== Homo sapiens PI4K2A, Phosphatidylinositol 4-kinase type 2-alpha (entries 1 to 279 of 838) ==

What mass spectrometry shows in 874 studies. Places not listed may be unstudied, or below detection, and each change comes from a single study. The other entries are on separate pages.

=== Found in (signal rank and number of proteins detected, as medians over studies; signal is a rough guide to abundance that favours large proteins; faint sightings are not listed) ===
iPSC-derived retinal pigment epithelium: no. 280 of 7600 (1 study)
retinal pigment epithelium: no. 440 of 7100 (1 study)
valve interstitial cells: no. 720 of 7600 (1 study)
mature monocyte-derived dendritic cells: no. 530 of 3800 (1 study)
monocyte-derived mature dendritic cells (Homo sapiens with Human alphaherpesvirus 1): no. 550 of 3900 (1 study)
limbal epithelial stem cells: no. 570 of 4100 (1 study)
microglia: no. 770 of 7200 (1 study)
monocyte-derived mature dendritic cells: no. 580 of 3900 (1 study)
mature monocyte-derived dendritic cells (Homo sapiens with human herpesvirus 1): no. 590 of 3800 (1 study)
iPSC-derived macrophages: no. 660 of 4500 (4 studies, 400 to 1300)
hepatic stellate cells: no. 820 of 6400 (1 study)
monocyte-derived macrophages: no. 650 of 3900 (10 studies, middle half 500 to 750)
proximal tubular epithelial cells: no. 840 of 6400 (1 study)
monocyte-derived mature dendritic cells (Homo sapiens with Human alphaherpesvirus 2): no. 700 of 3900 (1 study)
blood: no. 700 of 3400 (1 study)
iPSC-derived microglia: no. 830 of 4800 (4 studies, 540 to 1400)
skin mast cells: no. 680 of 2900 (1 study)
3D bone model: no. 730 of 3300 (1 study)
cardiac organoids: no. 1000 of 6600 (1 study)
HBLAK cells: no. 630 of 2400 (1 study)
naive T cells: no. 940 of 5400 (1 study)
osteoblasts: no. 1100 of 7100 (1 study)
skin-derived mast cells: no. 820 of 4100 (1 study)
mature monocyte-derived dendritic cells (Homo sapiens with human herpesvirus 2): no. 800 of 3800 (1 study)
macrophages: no. 780 of 3600 (2 studies, 680 to 880)
adipose tissue mast cells: no. 710 of 3000 (1 study)
astrocytes (Homo sapiens with Human immunodeficiency virus 1 with Severe acute respiratory syndrome coronavirus 2): no. 980 of 5600 (1 study)
bronchial epithelial cells (Homo sapiens with Severe acute respiratory syndrome-related coronavirus): no. 970 of 5400 (1 study)
fibroblasts (Homo sapiens with human cytomegalovirus): no. 1100 of 6600 (1 study)
N/TERT-1 keratinocytes: no. 1100 of 6900 (1 study)
HFE145 cells: no. 670 of 2400 (1 study)
astrocytes (Homo sapiens with Severe acute respiratory syndrome coronavirus 2): no. 1000 of 5600 (1 study)
CHLA-266 cells: no. 760 of 2700 (1 study)
LX-2 cells: no. 1200 of 7300 (2 studies, 900 to 1600)
COR-L24 cells: no. 1400 of 8500 (1 study)
urothelial cells: no. 1300 of 7500 (1 study)
Flp-In 293 cells: no. 1300 of 7700 (1 study)
red blood cells: no. 350 of 550 (1 study)
infected red blood cells (Plasmodium falciparum with Homo sapiens): no. 650 of 1900 (1 study)
urothelial cells (Homo sapiens with BK polyomavirus): no. 1300 of 7500 (1 study)
Tig120 fibroblasts: no. 900 of 3500 (1 study)
HFFF2 cells (Homo sapiens with Human betaherpesvirus 5): no. 1300 of 6800 (1 study)
D283 Med cells: no. 1500 of 9600 (1 study)
bronchial epithelial cells (Homo sapiens with Severe acute respiratory syndrome coronavirus 2): no. 1200 of 5400 (1 study)
bone marrow reticulocytes: no. 670 of 1700 (1 study)
Ewing sarcoma cells: no. 1400 of 7300 (1 study)
MRC-5 cells (Homo sapiens with Simian adenovirus Y25 with Severe acute respiratory syndrome coronavirus 2): no. 1200 of 5900 (1 study)
U-87 MG cells: no. 1400 of 7400 (3 studies, 920 to 2100)
lung microvascular endothelial cells: no. 1100 of 4600 (1 study)
iris: no. 870 of 2800 (1 study)
myospheres: no. 830 of 2500 (1 study)
skeletal muscle myotubes: no. 980 of 3400 (2 studies, 510 to 1500)
MRC-5 cells: no. 1300 of 5900 (1 study)
MelJuSo cells: no. 1400 of 6700 (1 study)
K029A cells: no. 1400 of 6600 (1 study)
pleura: no. 1300 of 5500 (1 study)
placenta barrier model: no. 1500 of 7000 (1 study)
pancreatic stellate cells: no. 1200 of 4200 (1 study)
skin: no. 1200 of 5000 (4 studies, 240 to 3300)
low-grade serous ovarian carcinoma cell lines: no. 1300 of 5500 (1 study)
tumor-associated macrophages: no. 1200 of 4700 (2 studies, 760 to 1700)
TT cells: no. 1600 of 8100 (1 study)
Huh7 cells (Homo sapiens with MERS coronavirus): no. 1500 of 6900 (1 study)
pheochromocytoma cells: no. 1100 of 3600 (1 study)
cultured adipocytes: no. 1500 of 6000 (1 study)
fibroblasts (Homo sapiens with Human betaherpesvirus 5): no. 1600 of 6900 (1 study)
bladder cancer cell lines: no. 1300 of 4900 (1 study)
astrocytes: no. 1200 of 4000 (3 studies, 1100 to 1900)
THP-1 macrophages: no. 1300 of 4900 (7 studies, 750 to 2000)
HEK293 Flp-In cells: no. 1800 of 8400 (1 study)
induced hepatocytes: no. 1500 of 5900 (1 study)
HCCLM3 cells: no. 1500 of 5800 (1 study)
kidney tubular epithelial cells: no. 1900 of 9200 (1 study)
hepatocyte-like cells: no. 1100 of 3300 (1 study)
THP-1 macrophages (Homo sapiens with Vaccinia virus): no. 1700 of 7200 (1 study)
HFFF-TERT fibroblasts (Homo sapiens with Human betaherpesvirus 5): no. 1700 of 7000 (2 studies, 1500 to 1900)
RMG-1 cells: no. 1000 of 2500 (1 study)
skin organoid epidermis: no. 1700 of 7100 (1 study)
gingival fibroblasts (Homo sapiens with Human alphaherpesvirus 1): no. 1500 of 5200 (1 study)
hTERT RPE-1 cells: no. 1700 of 7100 (3 studies, 1300 to 2600)
memory T cells: no. 1500 of 5500 (1 study)
NCI-H292 cells: no. 920 of 2000 (1 study)
bile duct: no. 1400 of 4600 (1 study)
SK-MEL-28 cells: no. 1700 of 7000 (2 studies, 1500 to 1900)
renal proximal tubular epithelial cells: no. 1800 of 7500 (1 study)
pericytes: no. 1700 of 6500 (1 study)
Huh7 cells (Homo sapiens with SARS coronavirus): no. 1700 of 6500 (1 study)
giant cell tumor of bone cells: no. 1800 of 7000 (1 study)
SNU-423 cells: no. 1700 of 6600 (1 study)
renal proximal tubular epithelial cells (Homo sapiens with BK polyomavirus): no. 1900 of 7500 (1 study)
H4 cells: no. 1500 of 5100 (1 study)
DKFZ-BT66 cells: no. 1600 of 5700 (1 study)
organotypic epidermis: no. 1800 of 6700 (1 study)
bronchoalveolar lavage fluid: no. 1500 of 4600 (1 study)
BT-549 cells: no. 1900 of 7200 (2 studies)
EBC-1 cells: no. 1600 of 5000 (2 studies, 1500 to 1700)
UPMD2 cells: no. 1300 of 3200 (1 study)
colorectal tumor: no. 2000 of 8000 (2 studies, 450 to 3600)
PEO1 cells: no. 1800 of 6300 (1 study)
pancreatic neuroendocrine neoplasm: no. 1900 of 7000 (1 study)
VM-Cub-1 cells: no. 1100 of 2400 (1 study)
pericytes (Homo sapiens with Severe acute respiratory syndrome coronavirus 2): no. 1900 of 6500 (1 study)
T24 cells: no. 1800 of 5700 (3 studies, 870 to 2900)
substantia nigra: no. 1700 of 5000 (2 studies, 1400 to 1900)
Caco-2 cells: no. 1800 of 6000 (4 studies, 1600 to 3200)
1321N1 cells: no. 2400 of 11000 (1 study)
HFF cells infected with parasites (Toxoplasma gondii with Homo sapiens): no. 1500 of 4000 (1 study)
SU.86.86 cells: no. 2100 of 7900 (1 study)
MDA-MB-231-LM2 cells: no. 1800 of 5600 (1 study)
A549 cells (Homo sapiens with Simian adenovirus Y25 with Severe acute respiratory syndrome coronavirus 2): no. 1900 of 6400 (1 study)
pericytes (Homo sapiens with Human immunodeficiency virus 1 with Severe acute respiratory syndrome coronavirus 2): no. 1900 of 6500 (1 study)
ARPE-19 cells: no. 1900 of 6600 (2 studies, 1400 to 2400)
PSN1 cells: no. 2300 of 8900 (1 study)
bronchial epithelial cells: no. 1600 of 4600 (2 studies, 980 to 2300)
pancreatic cancer cells: no. 1900 of 6300 (3 studies, 840 to 3400)
craniopharyngioma: no. 1500 of 3600 (1 study)
melanoma tumor: no. 1300 of 2700 (1 study)
A549-ACE2 cells (Homo sapiens with Severe acute respiratory syndrome-related coronavirus): no. 1800 of 5700 (1 study)
nasal mucosa: no. 1500 of 4000 (1 study)
THP-1 cells (Homo sapiens with Mycobacterium marinum): no. 1300 of 3100 (1 study)
honeycomb cyst airway: no. 1500 of 3500 (1 study)
RKO cells: no. 1800 of 5600 (8 studies, middle half 1700 to 2300)
MDA-MB-468 cells: no. 2200 of 8200 (2 studies, 2000 to 2500)
circulating osteoprogenitor cells: no. 1300 of 2900 (1 study)
OE33 cells: no. 1800 of 5500 (1 study)
monocytes (Homo sapiens with Zika virus): no. 1300 of 2800 (1 study)
RC-K8 cells: no. 2200 of 7800 (1 study)
HFF-1 cells (Homo sapiens with Human betaherpesvirus 5): no. 1800 of 5100 (1 study)
HGEK-16 gingival keratinocytes (Homo sapiens with Aggregatibacter aphrophilus): no. 1500 of 3300 (1 study)
PNT1A cells: no. 1800 of 5300 (1 study)
stratum corneum: no. 1500 of 3500 (1 study)
mesenchymal stem cells: no. 1800 of 4800 (4 studies, 1300 to 4000)
skin fibroblasts: no. 1700 of 4500 (5 studies, 910 to 4200)
KCNR cells: no. 2400 of 8700 (1 study)
U251 cells: no. 1900 of 5400 (3 studies, 1700 to 3200)
epidermis: no. 1100 of 1900 (1 study)
umbilical vein endothelial cells: no. 1900 of 5600 (4 studies, 1500 to 3000)
osteosarcoma cells: no. 2200 of 7100 (1 study)
keratinocytes: no. 1700 of 4100 (6 studies, 540 to 2500)
H1975 cells: no. 1400 of 3000 (1 study)
iPSC-derived endothelial cells: no. 2200 of 6700 (1 study)
EGI-1 cells: no. 2000 of 5800 (1 study)
HGEK-16 gingival keratinocytes (Homo sapiens with Aggregatibacter aphrophilus with Aggregatibacter actinomycetemcomitans): no. 1500 of 3300 (1 study)
urothelial tumoroids: no. 1600 of 3800 (1 study)
HGEK-16 gingival keratinocytes: no. 1500 of 3100 (1 study)
A431 cells: no. 2400 of 7900 (3 studies, 1400 to 2800)
lung adenocarcinoma cells: no. 2200 of 7100 (2 studies, 1800 to 2700)
MAST109 cells: no. 2500 of 8700 (1 study)
IMR-90 cells: no. 2300 of 7500 (1 study)
SNU-C5 cells (Homo sapiens with Escherichia coli): no. 2600 of 9100 (1 study)
N/TERT keratinocytes: no. 1900 of 4700 (1 study)
myotubes: no. 1600 of 3700 (2 studies, 1600 to 1700)
OECM-1 cells: no. 2200 of 6700 (1 study)
SF188 cells: no. 1400 of 2800 (1 study)
Flp-In T-REx 293 cells: no. 2500 of 8300 (1 study)
cervical squamous cell carcinoma cells: no. 2200 of 6300 (1 study)
Mast97 cells: no. 2600 of 8700 (1 study)
T-REx-293 cells: no. 2300 of 7100 (2 studies, 2100 to 2500)
cultured cancer cells: no. 2500 of 8300 (1 study)
T47D cells: no. 2100 of 5600 (5 studies, 1600 to 2400)
alveolar type 2 epithelial cells: no. 1400 of 2600 (1 study)
U2OS cells: no. 2200 of 6400 (15 studies, middle half 1400 to 2800)
MCF10A cells: no. 2400 of 7200 (5 studies, 2300 to 3900)
NB1 cells: no. 2500 of 8300 (2 studies, 1500 to 3500)
NCI-H1568 cells: no. 2300 of 7200 (1 study)
melanoma: no. 2400 of 7300 (3 studies, 2200 to 3400)
white matter: no. 2000 of 5200 (2 studies, 1600 to 2500)
cancer-associated fibroblasts: no. 2300 of 6700 (2 studies, 1700 to 2900)
tumor pericytes: no. 2100 of 5600 (1 study)
OVCAR-8 cells: no. 2200 of 6300 (2 studies, 2200 to 2300)
PC-3 cells: no. 2300 of 6400 (9 studies, middle half 2000 to 2800)
RCC4 cells: no. 2200 of 6300 (1 study)
iPSC-derived astrocytes: no. 2300 of 6800 (4 studies, 880 to 4000)
foreskin fibroblasts: no. 1500 of 3000 (3 studies, 610 to 1800)
1BR3-hTERT cells: no. 2400 of 7400 (1 study)
lung alveoli: no. 1200 of 1700 (1 study)
HGEK-16 gingival keratinocytes (Homo sapiens with Aggregatibacter actinomycetemcomitans): no. 1600 of 3300 (1 study)
glioblastoma cells: no. 2300 of 6800 (4 studies, 1600 to 2800)
NCI-H660 cells: no. 2800 of 9500 (1 study)
IMR-32 cells: no. 1600 of 3200 (1 study)
monocytes: no. 1600 of 3400 (2 studies, 1200 to 2100)
synovial fibroblasts: no. 2200 of 6000 (1 study)
dermal fibroblasts: no. 2100 of 5300 (8 studies, middle half 1300 to 2300)
breast tumor: no. 2400 of 6700 (1 study)
hTERT-BJ-5ta fibroblasts: no. 1400 of 2300 (1 study)
A375 cells: no. 2200 of 6000 (12 studies, middle half 1800 to 2700)
trophectoderm stem cells: no. 1600 of 3000 (1 study)
JHOC-5 cells: no. 2400 of 6900 (2 studies, 1600 to 3200)
synovial membrane: no. 2400 of 7000 (1 study)
MDA-MB-231 cells: no. 2200 of 5700 (21 studies, middle half 1900 to 2400)
RPE1 cells: no. 2100 of 5100 (2 studies, 1500 to 2600)
BT-20 cells: no. 2600 of 8100 (1 study)
pancreatic tumor: no. 2500 of 7600 (1 study)
UPMM2 cells: no. 1600 of 3000 (1 study)
SK-N-BE(2) cells: no. 2400 of 6600 (2 studies, 2200 to 2500)
coronary artery smooth muscle cells: no. 1800 of 3600 (2 studies, 1300 to 2200)
cholangiocytes: no. 2500 of 7500 (1 study)
MNT-1 cells: no. 2200 of 5800 (2 studies, 1900 to 2500)
GSC456 glioblastoma stem cells: no. 2400 of 7000 (1 study)
MKN45 cells: no. 1400 of 2400 (1 study)
VL-17A cells: no. 2300 of 6100 (1 study)
SK-MEL-2 cells: no. 2400 of 6600 (1 study)
liver sinusoidal endothelial cells: no. 2400 of 6800 (1 study)
SNU-C5 cells: no. 2600 of 8000 (1 study)
temporal artery: no. 1900 of 4200 (1 study)
KYSE-270 cells: no. 2700 of 8300 (1 study)
kidney organoids: no. 1700 of 3500 (1 study)
cardiac fibroblasts: no. 1700 of 3200 (2 studies, 1600 to 1700)
GAMG cells: no. 2500 of 7000 (2 studies, 2300 to 2700)
blood platelets: no. 1900 of 4100 (1 study)
Huh7 cells (Homo sapiens with Severe acute respiratory syndrome coronavirus 2): no. 2600 of 7600 (1 study)
glioma stem cells: no. 2500 of 7000 (3 studies, 2200 to 3500)
anterior lens capsule: no. 2200 of 5500 (1 study)
iPSC-derived dopaminergic neurons: no. 2800 of 8800 (1 study)
Huh7 cells: no. 2500 of 7300 (10 studies, middle half 2300 to 2800)
bone marrow mesenchymal stem cells: no. 1900 of 4000 (3 studies, 1200 to 2000)
interventricular septum: no. 2200 of 5400 (1 study)
skull: no. 1900 of 4200 (2 studies, 1500 to 2400)
adrenal gland: no. 2400 of 6300 (3 studies, 1700 to 3200)
AML cells: no. 2400 of 6200 (2 studies, 1600 to 3100)
HT-1080 cells: no. 2700 of 8200 (3 studies, 2400 to 2700)
NALM-6 cells: no. 2700 of 8100 (1 study)
occipital artery: no. 2000 of 4200 (1 study)
induced neurons: no. 2500 of 6700 (4 studies, 2200 to 3300)
CaOV3 cells: no. 2100 of 5000 (1 study)
Hs 578T cells: no. 2300 of 5800 (1 study)
cardiac microtissue: no. 1700 of 3300 (1 study)
SaOS-2 cells: no. 2200 of 5400 (2 studies, 2000 to 2500)
THP-1 cells: no. 2100 of 4800 (9 studies, middle half 1800 to 3100)
SNU-387 cells: no. 2400 of 6300 (2 studies, 2200 to 2700)
A673 cells: no. 2400 of 5900 (2 studies, 1500 to 3200)
KBM-7 cells: no. 2700 of 7500 (1 study)
mesangial cells: no. 2600 of 6800 (1 study)
spleen: no. 1800 of 3200 (1 study)
KGN cells: no. 2000 of 4100 (3 studies, 1900 to 2600)
lung: no. 2900 of 8800 (3 studies, 2200 to 5200)
HMC3 cells: no. 2800 of 8100 (2 studies, 2400 to 3300)
dentate gyrus: no. 2200 of 4900 (1 study)
HEK293A cells: no. 2100 of 4400 (1 study)
adipocytes: no. 1700 of 3000 (1 study)
A1847 cells: no. 2100 of 4400 (1 study)
BE(2)-C cells: no. 2700 of 7400 (1 study)
HFFF2 cells: no. 2600 of 6700 (1 study)
thoracic aorta: no. 2600 of 6800 (1 study)
HUVEC: no. 2800 of 7500 (4 studies, 2100 to 3600)
A549 cells (Homo sapiens with Human adenovirus C serotype 5): no. 2400 of 5600 (1 study)
ovarian clear cell carcinoma cells: no. 2500 of 6100 (1 study)
A549 cells (Homo sapiens with Influenza A virus): no. 3000 of 8800 (2 studies, 2500 to 3500)
SCC-25 cells: no. 1800 of 3300 (1 study)
DU145 cells: no. 2500 of 6200 (2 studies, 2300 to 2800)
amniotic fluid cells: no. 1700 of 2700 (1 study)
GP2d cells: no. 2500 of 6200 (1 study)
head and neck squamous cell carcinoma tumor: no. 3100 of 9200 (1 study)
iPSC-derived neural cells: no. 2900 of 8300 (1 study)
urothelial tumor cells: no. 2000 of 3700 (1 study)
MCF7 and T47D cells: no. 2800 of 7400 (1 study)
SK-N-BE(2) cells (Homo sapiens with Human alphaherpesvirus 3): no. 2400 of 5600 (1 study)
chronic lymphocytic leukemia cells: no. 1800 of 3000 (1 study)
articular chondrocytes: no. 2700 of 7200 (1 study)
WI-38 cells: no. 1600 of 2500 (1 study)
epithelium overlying fibroblastic foci: no. 1600 of 2500 (1 study)
brain microvascular endothelial cells: no. 2300 of 5100 (4 studies, 1600 to 2600)
granulosa cells: no. 2100 of 4000 (4 studies, 1900 to 3300)
Ramos cells: no. 2600 of 6600 (3 studies, 2200 to 3300)
HAP1 cells: no. 2700 of 7100 (9 studies, middle half 2400 to 3500)
MIA PaCa-2 cells: no. 2600 of 6100 (7 studies, 2000 to 3600)
MEL202 R625G-DEG cells: no. 2900 of 7900 (1 study)
medulloblastoma tumor: no. 3000 of 8300 (1 study)
left ventricle: no. 2700 of 6700 (2 studies, 1500 to 3900)
HFF-1 cells: no. 2400 of 5400 (3 studies, 2000 to 2900)
NCI-H1975 cells: no. 2900 of 7900 (1 study)
OVSAHO cells: no. 2300 of 5000 (1 study)
HCT116 cells: no. 2600 of 6100 (22 studies, middle half 2200 to 3000)
EA.hy926 cells: no. 2900 of 7900 (2 studies, 2700 to 3100)
293T cells: no. 2400 of 5400 (2 studies, 2000 to 2900)
SW1710 cells: no. 1700 of 2500 (1 study)
293T cells (Homo sapiens with Severe acute respiratory syndrome coronavirus 2): no. 2900 of 7600 (1 study)
Hep3B2.1-7 cells: no. 2700 of 6600 (1 study)
UM-UC-3 cells: no. 2200 of 4100 (2 studies, 1800 to 2500)